Title: Plasmodium falciparum Circumsporozoite protein (PF3D7_0220000)

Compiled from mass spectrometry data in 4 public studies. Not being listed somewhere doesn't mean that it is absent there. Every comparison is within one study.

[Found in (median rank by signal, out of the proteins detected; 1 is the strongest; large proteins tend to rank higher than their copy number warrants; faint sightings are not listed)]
* asexual blood stage (Plasmodium falciparum with Homo sapiens) — no. 450 of 5900 (1 study)
* cultured cells (Plasmodium falciparum with Homo sapiens) — no. 340 of 2500 (1 study)
* cultured cells — no. 650 of 3800 (2 studies, 360 to 930)
* gametocytes — no. 750 of 4300 (1 study)

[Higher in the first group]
* DPL deletion vs wild type, day 9, in Plasmodium falciparum IGP2 gametocytes in cultured human red blood cells: 2.1× (n=4)
* DPL deletion vs wild type, day 12, in Plasmodium falciparum IGP2 gametocytes in cultured human red blood cells: 1.6× (n=4)